**gst-16, Glutathione S-Transferase, Caenorhabditis elegans**

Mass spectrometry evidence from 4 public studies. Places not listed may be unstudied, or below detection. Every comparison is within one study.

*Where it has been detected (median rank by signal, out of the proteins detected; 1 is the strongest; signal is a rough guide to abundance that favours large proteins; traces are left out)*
dauer larva [#1400 of 3100 (1 study)]
larva [#2200 of 3300 (1 study)]

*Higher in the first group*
whole Caenorhabditis elegans worms; ufd-3 mutant vs wild type: 2-fold (n=3)
whole adult C. elegans worms; daf-2(e1370) vs wild type, both at day 15 of adulthood: 8.5-fold (n=4)
whole adult Caenorhabditis elegans worms fed E. coli HT115; adult day 12 vs adult day 2, both control RNAi: 1.7-fold (n=5)

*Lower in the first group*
whole daf-2(e1370) mutant Caenorhabditis elegans larvae; L3 larvae (exiting dauer) vs dauer larvae: 3.9-fold (n=3)